## Chlorocebus sabaeus HDGF like 2 (HDGFL2)

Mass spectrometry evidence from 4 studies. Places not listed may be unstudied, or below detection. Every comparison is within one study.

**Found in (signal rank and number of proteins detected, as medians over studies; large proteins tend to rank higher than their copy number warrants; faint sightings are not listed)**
  Vero E6 cells	rank 640 of 5100 (2 studies, 160 to 1100)
  Vero E6 cells (Chlorocebus sabaeus with Severe acute respiratory syndrome coronavirus 2)	rank 1200 of 4400 (3 studies, 190 to 1700)
  COS-7 cells	rank 2800 of 7900 (1 study)